**Negative-mode metabolites in human packed red blood cells after one day of cold storage**

Packed red blood cells were collected by apheresis from healthy adult donors, leukocyte-depleted and stored at 1–6 °C in ACD-A anticoagulant with AS-3 additive solution, as they would be for transfusion. The anticoagulant and additive supply citrate, glucose, phosphate and adenine, so some of what is measured comes from the storage solution and not from the cells. Metabolites were extracted from a small sample of the stored cells and measured by reversed-phase LC-MS in negative ion mode.

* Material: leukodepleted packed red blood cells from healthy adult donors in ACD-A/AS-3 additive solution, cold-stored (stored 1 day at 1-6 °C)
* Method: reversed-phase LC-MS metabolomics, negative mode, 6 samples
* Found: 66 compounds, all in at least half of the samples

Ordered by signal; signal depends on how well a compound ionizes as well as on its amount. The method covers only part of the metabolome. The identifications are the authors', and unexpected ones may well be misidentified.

* Glucose
* Lactic acid
* Phosphate
* Linoleic acid
* FA 18:1
* 1,3-Bisphosphoglyceric acid
* Arachidonic acid
* Pyrophosphate
* Pyruvic acid
* ADP
* Uric acid
* Inosine
* 2-Phosphoglyceric acid or 3-Phosphoglyceric acid
* Glucose 6-phosphate
* Fructose 1,6-bisphosphate
* ATP
* alpha-Linolenic acid
* Sedoheptulose 1-phosphate
* Docosahexaenoic acid
* Malic acid
* FA 16:1
* Ribose
* S1P
* N-Acetylneuraminic acid
* 3-Sulfocatechol
* ADP-ribose
* IMP
* EPA
* Phosphoenolpyruvic acid
* Mannitol
* 6-Phosphogluconic acid
* Dihomo-gamma-linolenic acid
* Sphinganine 1-phosphate
* Docosapentaenoic acid
* 3-Methyleneoxindole
* Ribose 1-phosphate
* Oxaloacetic acid
* Lauric acid
* 2-Hydroxyglutaric acid or Citramalic acid
* Maltose
* Rhamnose
* Capric acid
* GDP
* Fumaric acid
* NADP+
* Caproic acid
* Serine
* Succinic acid
* 2-Oxoadipic acid
* N-Succinyl-glutamate 5-semialdehyde
* UDP-glucose
* FA 14:1
* Caprylic acid
* Cytidine
* Pyridoxal
* N-Glycolylneuraminic acid
* Valeric acid
* Arabitol
* cIMP
* Heptanoic acid
* 10-Formyldihydrofolic acid
* Argininosuccinic acid
* CDP
* Indole-3-acetaldehyde
* Indolepyruvic acid
* Cysteine

Glucose, lactate and phosphate rank high, reflecting both the glucose and phosphate in the additive solution and red cell glycolysis, the cell's only route to ATP. The feature named 1,3-bisphosphoglyceric acid is probably mostly its isomer 2,3-bisphosphoglycerate, which red cells hold at very high levels and which mass alone cannot tell apart. Long-chain fatty acids such as linoleic, oleic and arachidonic acid are also prominent.